# Human induced pluripotent stem cells (201B7) compared with their parental dermal fibroblasts: proteome (1 to 284 of 6268)

Reprogramming adult fibroblasts with OCT3/4, SOX2, KLF4 and c-MYC produces induced pluripotent stem cells that resemble embryonic stem cells. This comparison sets the whole-cell proteome of the 201B7 iPSC line against that of the dermal fibroblasts it was derived from. Both were measured by label-free data-independent acquisition mass spectrometry.

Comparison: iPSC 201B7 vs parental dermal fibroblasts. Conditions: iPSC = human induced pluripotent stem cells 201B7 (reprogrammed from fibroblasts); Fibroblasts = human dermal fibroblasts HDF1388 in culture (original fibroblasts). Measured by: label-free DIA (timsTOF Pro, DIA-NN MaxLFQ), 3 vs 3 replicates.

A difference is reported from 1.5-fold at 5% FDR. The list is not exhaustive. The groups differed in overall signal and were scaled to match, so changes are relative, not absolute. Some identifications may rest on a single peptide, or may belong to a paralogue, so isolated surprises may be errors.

Of 8767 proteins tested, 2960 were higher and 3308 lower in “iPSC” than in “Fibroblasts”.

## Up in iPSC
BICRA, BRD4-interacting chromatin-remodeling complex-associated protein — 160-fold, 3/3 agree
ATP2A2, Sarcoplasmic/endoplasmic reticulum calcium ATPase 2 — 82-fold, 3/3 agree
STK26, Serine/threonine-protein kinase 26 — 74-fold, 3/3 agree
ISYNA1, Inositol-3-phosphate synthase 1 — 45-fold, 3/3 agree
ATP5F1C, ATP synthase F(1) complex subunit gamma, mitochondrial — 39-fold, 3/3 agree
SET, Protein SET — 39-fold, 3/3 agree
VARS2, Valine--tRNA ligase, mitochondrial — 36-fold, 3/3 agree
HM13, Signal peptide peptidase — 32-fold, 3/3 agree
ALPL, Alkaline phosphatase, tissue-nonspecific isozyme — 31-fold, 3/3 agree
DSG2, Desmoglein-2 — 29-fold, 3/3 agree
ZCCHC3, Zinc finger CCHC domain-containing protein 3 — 27-fold, 3/3 agree
SFRP2, Secreted frizzled-related protein 2 — 25-fold, 3/3 agree
UBA1, Ubiquitin-like modifier-activating enzyme 1 — 25-fold, 3/3 agree
CDH1, Cadherin-1 — 24-fold, 3/3 agree
GPC4, Glypican-4 — 23-fold, 3/3 agree
DSCC1, Sister chromatid cohesion protein DCC1 — 22-fold, 3/3 agree
CDC20, Cell division cycle protein 20 homolog — 22-fold, 3/3 agree
FBXO2, F-box only protein 2 — 21-fold, 3/3 agree
ZNF532, Zinc finger protein 532 — 21-fold, 3/3 agree
GINS3, DNA replication complex GINS protein PSF3 — 20-fold, 3/3 agree
CDCA7L, Cell division cycle-associated 7-like protein — 18-fold, 3/3 agree
DLG3, Disks large homolog 3 — 18-fold, 3/3 agree
SLC29A1, Equilibrative nucleoside transporter 1 — 18-fold, 3/3 agree
RCC2, Protein RCC2 — 18-fold, 3/3 agree
TOP2A, DNA topoisomerase 2-alpha — 18-fold, 3/3 agree
AURKB, Aurora kinase B — 18-fold, 3/3 agree
TFAP4, Transcription factor AP-4 — 18-fold, 3/3 agree
WDHD1, WD repeat and HMG-box DNA-binding protein 1 — 18-fold, 3/3 agree
ECT2, Protein ECT2 — 16-fold, 3/3 agree
JMJD1C, Probable JmjC domain-containing histone demethylation protein 2C — 16-fold, 3/3 agree
TJP1, Tight junction protein 1 — 16-fold, 3/3 agree
H2AC21, Histone H2A type 2-B — 15-fold, 3/3 agree
RAB28, Ras-related protein Rab-28 — 15-fold, 2/2 agree
ORC4, Origin recognition complex subunit 4 — 15-fold, 3/3 agree
RPAIN, RPA-interacting protein — 15-fold, 3/3 agree
HAUS4, HAUS augmin-like complex subunit 4 — 15-fold, 3/3 agree
MCM5, DNA replication licensing factor MCM5 — 14-fold, 3/3 agree
UBXN1, UBX domain-containing protein 1 — 14-fold, 3/3 agree
HMGCS1, Hydroxymethylglutaryl-CoA synthase, cytoplasmic — 14-fold, 3/3 agree
KIF11, Kinesin-like protein KIF11 — 14-fold, 3/3 agree
BCAM, Basal cell adhesion molecule — 14-fold, 3/3 agree
FANCI, Fanconi anemia group I protein — 13-fold, 3/3 agree
PLXDC2, Plexin domain-containing protein 2 — 13-fold, 3/3 agree
TTF1, Transcription termination factor 1 — 13-fold, 3/3 agree
HELLS, Lymphoid-specific helicase — 13-fold, 3/3 agree
CBS, Cystathionine beta-synthase — 13-fold, 3/3 agree
GPATCH4, G patch domain-containing protein 4 — 13-fold, 3/3 agree
MDK, Midkine — 13-fold, 3/3 agree
LGALSL, Galectin-related protein — 13-fold, 3/3 agree
UBE2S, Ubiquitin-conjugating enzyme E2 S — 13-fold, 3/3 agree
POLA1, DNA polymerase alpha catalytic subunit — 13-fold, 3/3 agree
FDFT1, Squalene synthase — 13-fold, 3/3 agree
MDN1, Midasin — 13-fold, 3/3 agree
DIAPH1, Protein diaphanous homolog 1 — 12-fold, 3/3 agree
POLE3, DNA polymerase epsilon subunit 3 — 12-fold, 3/3 agree
KIF1A, Kinesin-like protein KIF1A — 12-fold, 3/3 agree
BST2, Bone marrow stromal antigen 2 — 12-fold, 3/3 agree
IGF2BP1, Insulin-like growth factor 2 mRNA-binding protein 1 — 12-fold, 3/3 agree
POLA2, DNA polymerase alpha subunit B — 12-fold, 3/3 agree
MORF4L2, Mortality factor 4-like protein 2 — 12-fold, 3/3 agree
MAP7, Ensconsin — 12-fold, 3/3 agree
SMARCD1, SWI/SNF-related matrix-associated actin-dependent regulator of chromatin subfamily D member 1 — 12-fold, 3/3 agree
RMI2, RecQ-mediated genome instability protein 2 — 12-fold, 3/3 agree
LIMD2, LIM domain-containing protein 2 — 12-fold, 3/3 agree
MID1IP1, Mid1-interacting protein 1 — 12-fold, 3/3 agree
TLE3, Transducin-like enhancer protein 3 — 12-fold, 3/3 agree
LRRC1, Leucine-rich repeat-containing protein 1 — 12-fold, 3/3 agree
GINS4, DNA replication complex GINS protein SLD5 — 11-fold, 3/3 agree
EPS8L1, Epidermal growth factor receptor kinase substrate 8-like protein 1 — 11-fold, 3/3 agree
SLC5A6, Sodium-dependent multivitamin transporter — 11-fold, 3/3 agree
MCM6, DNA replication licensing factor MCM6 — 11-fold, 3/3 agree

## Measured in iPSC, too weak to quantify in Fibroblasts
LIN28A, Protein lin-28 homolog A — 3/3 replicates
L1TD1, LINE-1 type transposase domain-containing protein 1 — 3/3 replicates
FUBP1, Far upstream element-binding protein 1 — 3/3 replicates
SLC2A3, Solute carrier family 2, facilitated glucose transporter member 3 — 3/3 replicates
CRABP1, Cellular retinoic acid-binding protein 1 — 3/3 replicates
F11R, Junctional adhesion molecule A — 3/3 replicates
ARID3B, AT-rich interactive domain-containing protein 3B — 3/3 replicates
SNRPB, Small nuclear ribonucleoprotein-associated proteins B and B' — 3/3 replicates
APOE, Apolipoprotein E — 3/3 replicates
RAB15, Ras-related protein Rab-15 — 3/3 replicates
POU6F2, POU domain, class 6, transcription factor 2 — 3/3 replicates
TAF1D, TATA box-binding protein-associated factor RNA polymerase I subunit D — 3/3 replicates
CLDN6, Claudin-6 — 3/3 replicates
DPPA4, Developmental pluripotency-associated protein 4 — 3/3 replicates
TRIM71, E3 ubiquitin-protein ligase TRIM71 — 3/3 replicates
SALL2, Sal-like protein 2 — 3/3 replicates
C1QTNF8, Complement C1q tumor necrosis factor-related protein 8 — 3/3 replicates
CPVL, Probable serine carboxypeptidase CPVL — 3/3 replicates
CYP2S1, Cytochrome P450 2S1 — 3/3 replicates
RCN2, Reticulocalbin-2 — 3/3 replicates
VRTN, Vertnin — 3/3 replicates
POU5F1, POU domain, class 5, transcription factor 1 — 3/3 replicates
UBE2E2, Ubiquitin-conjugating enzyme E2 E2 — 3/3 replicates
TOGARAM1, TOG array regulator of axonemal microtubules protein 1 — 3/3 replicates
SLC7A3, Cationic amino acid transporter 3 — 3/3 replicates
CPSF6, Cleavage and polyadenylation specificity factor subunit 6 — 3/3 replicates
CELF1, CUGBP Elav-like family member 1 — 3/3 replicates
DNMT3B, DNA (cytosine-5)-methyltransferase 3B — 3/3 replicates
CKMT1A, Creatine kinase U-type, mitochondrial — 3/3 replicates
CTBP2, C-terminal-binding protein 2 — 3/3 replicates
AKAP12, A-kinase anchor protein 12 — 3/3 replicates
SALL4, Sal-like protein 4 — 3/3 replicates
ESRP1, Epithelial splicing regulatory protein 1 — 3/3 replicates
TUBB8, Tubulin beta-8 chain — 3/3 replicates
IST1, IST1 homolog — 3/3 replicates
NUP210, Nuclear pore membrane glycoprotein 210 — 3/3 replicates
EPCAM, Epithelial cell adhesion molecule — 3/3 replicates
VSNL1, Visinin-like protein 1 — 3/3 replicates
ZIC2, Zinc finger protein ZIC 2 — 3/3 replicates
TSTD1, Thiosulfate:glutathione sulfurtransferase — 3/3 replicates
CRMP1, Dihydropyrimidinase-related protein 1 — 3/3 replicates
SMPDL3B, Acid sphingomyelinase-like phosphodiesterase 3b — 3/3 replicates
RBPMS2, RNA-binding protein with multiple splicing 2 — 3/3 replicates
EPPK1, Epiplakin — 3/3 replicates
DCC, Netrin receptor DCC — 3/3 replicates
PDK3, [Pyruvate dehydrogenase (acetyl-transferring)] kinase isozyme 3, mitochondrial — 3/3 replicates
RASL10B, Ras-like protein family member 10B — 3/3 replicates
MAL2, Protein MAL2 — 3/3 replicates
R3HDM1, R3H domain-containing protein 1 — 3/3 replicates
TIMELESS, Protein timeless homolog — 3/3 replicates
DOK3, Docking protein 3 — 3/3 replicates
CBX2, Chromobox protein homolog 2 — 3/3 replicates
CENPV, Centromere protein V — 3/3 replicates
AP1M2, AP-1 complex subunit mu-2 — 3/3 replicates
SPINT1, Kunitz-type protease inhibitor 1 — 3/3 replicates
INCENP, Inner centromere protein — 3/3 replicates
BEND3, BEN domain-containing protein 3 — 3/3 replicates
USP28, Ubiquitin carboxyl-terminal hydrolase 28 — 3/3 replicates
CTSV, Cathepsin L2 — 3/3 replicates
IGFBP2, Insulin-like growth factor-binding protein 2 — 3/3 replicates
EHMT2, Histone-lysine N-methyltransferase EHMT2 — 3/3 replicates
GLDC, Glycine dehydrogenase (decarboxylating), mitochondrial — 3/3 replicates
SOX2, Transcription factor SOX-2 — 3/3 replicates
PRXL2A, Peroxiredoxin-like 2A — 3/3 replicates
RAB3A, Ras-related protein Rab-3A — 3/3 replicates
PIMREG, Protein PIMREG — 3/3 replicates
CXADR, Coxsackievirus and adenovirus receptor — 3/3 replicates
OCLN, Occludin — 3/3 replicates
ADAM5, Putative disintegrin and metalloproteinase domain-containing protein 5 — 3/3 replicates
RBM10, RNA-binding protein 10 — 3/3 replicates
CCNA2, Cyclin-A2 — 3/3 replicates

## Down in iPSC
TGM2, Protein-glutamine gamma-glutamyltransferase 2 — 460-fold, 3/3 agree
CD248, Endosialin — 390-fold, 2/2 agree
FBN1, Fibrillin-1 — 340-fold, 3/3 agree
ANPEP, Aminopeptidase N — 340-fold, 3/3 agree
S100A4, Protein S100-A4 — 310-fold, 3/3 agree
HSPB6, Heat shock protein beta-6 — 310-fold, 2/2 agree
TNC, Tenascin — 290-fold, 2/2 agree
AKR1C2, Aldo-keto reductase family 1 member C2 — 260-fold, 2/2 agree
MYOF, Myoferlin — 220-fold, 3/3 agree
CD44, CD44 antigen — 220-fold, 3/3 agree
FN1, Fibronectin — 170-fold, 3/3 agree
CRYAB, Alpha-crystallin B chain — 160-fold, 3/3 agree
SCRN3, Secernin-3 — 140-fold, 3/3 agree
CRYL1, Lambda-crystallin homolog — 130-fold, 3/3 agree
DNM1L, Dynamin-1-like protein — 120-fold, 3/3 agree
TGFBI, Transforming growth factor-beta-induced protein ig-h3 — 120-fold, 3/3 agree
NT5E, 5'-nucleotidase — 120-fold, 2/2 agree
CAVIN3, Caveolae-associated protein 3 — 120-fold, 3/3 agree
USH2A, Usherin — 120-fold, 3/3 agree
CBR3, Carbonyl reductase [NADPH] 3 — 110-fold, 2/2 agree
CAVIN1, Caveolae-associated protein 1 — 110-fold, 3/3 agree
TMC4, Voltage-gated chloride channel TMC4 — 110-fold, 3/3 agree
MOXD1, DBH-like monooxygenase protein 1 — 100-fold, 3/3 agree
FBLN1, Fibulin-1 — 93-fold, 3/3 agree
CPQ, Carboxypeptidase Q — 86-fold, 3/3 agree
AHNAK, Neuroblast differentiation-associated protein AHNAK — 85-fold, 3/3 agree
COL6A3, Collagen alpha-3(VI) chain — 83-fold, 3/3 agree
HTRA1, Serine protease HTRA1 — 82-fold, 3/3 agree
CSPG4, Chondroitin sulfate proteoglycan 4 — 81-fold, 3/3 agree
SEPTIN7, Septin-7 — 77-fold, 3/3 agree
LGALS3, Galectin-3 — 73-fold, 3/3 agree
RDH5, Retinol dehydrogenase 5 — 72-fold, 3/3 agree
CD109, CD109 antigen — 68-fold, 3/3 agree
STAT3, Signal transducer and activator of transcription 3 — 66-fold, 3/3 agree
PDGFRB, Platelet-derived growth factor receptor beta — 65-fold, 3/3 agree
ANXA1, Annexin A1 — 65-fold, 3/3 agree
PPP1R15B, Protein phosphatase 1 regulatory subunit 15B — 62-fold, 3/3 agree
FKBP9, Peptidyl-prolyl cis-trans isomerase FKBP9 — 62-fold, 3/3 agree
MT2A, Metallothionein-2 — 56-fold, 3/3 agree
BST1, ADP-ribosyl cyclase/cyclic ADP-ribose hydrolase 2 — 56-fold, 2/2 agree
RFTN1, Raftlin — 55-fold, 3/3 agree
EHD2, EH domain-containing protein 2 — 55-fold, 3/3 agree
LMF1, Lipase maturation factor 1 — 55-fold, 2/2 agree
LMO7, LIM domain only protein 7 — 54-fold, 3/3 agree
ALDH1L2, Mitochondrial 10-formyltetrahydrofolate dehydrogenase — 50-fold, 3/3 agree
S100A6, Protein S100-A6 — 50-fold, 3/3 agree
DAB2, Disabled homolog 2 — 48-fold, 3/3 agree
THBS1, Thrombospondin-1 — 46-fold, 3/3 agree
ITGA7, Integrin alpha-7 — 46-fold, 2/2 agree
PTGS1, Prostaglandin G/H synthase 1 — 45-fold, 2/2 agree
SFMBT2, Scm-like with four MBT domains protein 2 — 44-fold, 3/3 agree
RCN3, Reticulocalbin-3 — 42-fold, 3/3 agree
AKR1C3, Aldo-keto reductase family 1 member C3 — 42-fold, 3/3 agree
MRC2, C-type mannose receptor 2 — 42-fold, 3/3 agree
COL1A2, Collagen alpha-2(I) chain — 41-fold, 3/3 agree
FAM114A1, Protein NOXP20 — 40-fold, 3/3 agree
VASN, Vasorin — 40-fold, 3/3 agree
DTX3L, E3 ubiquitin-protein ligase DTX3L — 40-fold, 3/3 agree
AADAT, Kynurenine/alpha-aminoadipate aminotransferase, mitochondrial — 39-fold, 3/3 agree
LMNA, Prelamin-A/C — 39-fold, 3/3 agree
COL1A1, Collagen alpha-1(I) chain — 39-fold, 3/3 agree
WDR26, WD repeat-containing protein 26 — 39-fold, 3/3 agree
COL6A1, Collagen alpha-1(VI) chain — 39-fold, 3/3 agree
ADGRE5, Adhesion G protein-coupled receptor E5 — 39-fold, 2/2 agree
PSMD1, 26S proteasome non-ATPase regulatory subunit 1 — 38-fold, 3/3 agree
NDRG1, Protein NDRG1 — 37-fold, 3/3 agree
ITGA1, Integrin alpha-1 — 37-fold, 3/3 agree
CD99L2, CD99 antigen-like protein 2 — 35-fold, 3/3 agree
SDC2, Syndecan-2 — 35-fold, 3/3 agree
NCEH1, Neutral cholesterol ester hydrolase 1 — 34-fold, 3/3 agree
OCC1, Overexpressed in colon carcinoma 1 protein — 34-fold, 3/3 agree

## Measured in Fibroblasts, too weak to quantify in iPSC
CUTA, Protein CutA — 3/3 replicates
TUBA8, Tubulin alpha-8 chain — 3/3 replicates
FBLN2, Fibulin-2 — 3/3 replicates
HSPB7, Heat shock protein beta-7 — 3/3 replicates
MYO1C, Unconventional myosin-Ic — 3/3 replicates
SEPTIN9, Septin-9 — 3/3 replicates
NNMT, Nicotinamide N-methyltransferase — 3/3 replicates
CAV1, Caveolin-1 — 3/3 replicates
CTSK, Cathepsin K — 3/3 replicates
GPNMB, Transmembrane glycoprotein NMB — 3/3 replicates
AHNAK2, Protein AHNAK2 — 3/3 replicates
DCN, Decorin — 3/3 replicates
MXRA5, Matrix-remodeling-associated protein 5 — 3/3 replicates
MGLL, Monoglyceride lipase — 3/3 replicates
CLTB, Clathrin light chain B — 3/3 replicates
P2RX2, P2X purinoceptor 2 — 3/3 replicates
SQOR, Sulfide:quinone oxidoreductase, mitochondrial — 3/3 replicates
CCDC80, Coiled-coil domain-containing protein 80 — 3/3 replicates
LRRC15, Leucine-rich repeat-containing protein 15 — 3/3 replicates
FAP, Prolyl endopeptidase FAP — 3/3 replicates
LOX, Protein-lysine 6-oxidase — 3/3 replicates
CAV2, Caveolin-2 — 3/3 replicates
MYBPC2, Myosin-binding protein C, fast-type — 3/3 replicates
ADH1B, All-trans-retinol dehydrogenase [NAD(+)] ADH1B — 3/3 replicates
MBNL1, Muscleblind-like protein 1 — 3/3 replicates
LRRN4CL, LRRN4 C-terminal-like protein — 3/3 replicates
RAI14, Ankycorbin — 3/3 replicates
CLDN11, Claudin-11 — 3/3 replicates
SFXN3, Sideroflexin-3 — 3/3 replicates
ISLR, Immunoglobulin superfamily containing leucine-rich repeat protein — 3/3 replicates
FBLN5, Fibulin-5 — 3/3 replicates
BRD10, Uncharacterized bromodomain-containing protein 10 — 3/3 replicates
STMN2, Stathmin-2 — 3/3 replicates
COL3A1, Collagen alpha-1(III) chain — 3/3 replicates
CYBRD1, Plasma membrane ascorbate-dependent reductase CYBRD1 — 3/3 replicates
GREM1, Gremlin-1 — 3/3 replicates
SLIT3, Slit homolog 3 protein — 3/3 replicates
ENG, Endoglin — 3/3 replicates
COPZ2, Coatomer subunit zeta-2 — 3/3 replicates
AKR1C1, Aldo-keto reductase family 1 member C1 — 3/3 replicates
ECM1, Extracellular matrix protein 1 — 3/3 replicates
STING1, Stimulator of interferon genes protein — 3/3 replicates
HAS1, Hyaluronan synthase 1 — 3/3 replicates
TYMP, Thymidine phosphorylase — 3/3 replicates
NRP1, Neuropilin-1 — 3/3 replicates
IDUA, Alpha-L-iduronidase — 3/3 replicates
PPP1R2C, Protein phosphatase inhibitor 2 family member C — 3/3 replicates
TRIOBP, TRIO and F-actin-binding protein — 3/3 replicates
ADIRF, Adipogenesis regulatory factor — 3/3 replicates
PTPN11, Tyrosine-protein phosphatase non-receptor type 11 — 3/3 replicates
SGCD, Delta-sarcoglycan — 3/3 replicates
LOXL1, Lysyl oxidase homolog 1 — 3/3 replicates
MSRB3, Methionine-R-sulfoxide reductase B3 — 3/3 replicates
COX7A1, Cytochrome c oxidase subunit 7A1, mitochondrial — 3/3 replicates
TMEM119, Transmembrane protein 119 — 3/3 replicates
IAH1, Isoamyl acetate-hydrolyzing esterase 1 homolog — 3/3 replicates
C3, Complement C3 — 3/3 replicates
BCL2L2, Bcl-2-like protein 2 — 3/3 replicates
ELN, Elastin — 3/3 replicates
ADAMTSL4, ADAMTS-like protein 4 — 3/3 replicates
SERPINB2, Plasminogen activator inhibitor 2 — 3/3 replicates
SYNPO2, Synaptopodin-2 — 3/3 replicates
C9orf57, Uncharacterized protein C9orf57 — 3/3 replicates
ADD3, Gamma-adducin — 3/3 replicates
KL, Klotho — 3/3 replicates
TGFB1I1, Transforming growth factor beta-1-induced transcript 1 protein — 3/3 replicates
IFI16, Gamma-interferon-inducible protein 16 — 3/3 replicates
LPXN, Leupaxin — 3/3 replicates
EFEMP2, EGF-containing fibulin-like extracellular matrix protein 2 — 3/3 replicates
ZBTB4, Zinc finger and BTB domain-containing protein 4 — 3/3 replicates
SYNC, Syncoilin — 3/3 replicates

On the iPSC side are pluripotency and epithelial proteins such as LIN28A, L1TD1, claudin-6, E-cadherin, desmoglein-2 and alkaline phosphatase, together with mitotic and replication proteins (TOP2A, AURKB, CDC20, GINS3). The fibroblasts retain matrix and mesenchymal proteins, including fibronectin, fibrillin-1, tenascin, type VI collagen, CD44, CD73 (NT5E), caveolin-1 and the caveolae-associated proteins CAVIN1 and CAVIN3. The two cell types are grown under very different culture conditions, so some differences reflect medium as well as cell identity.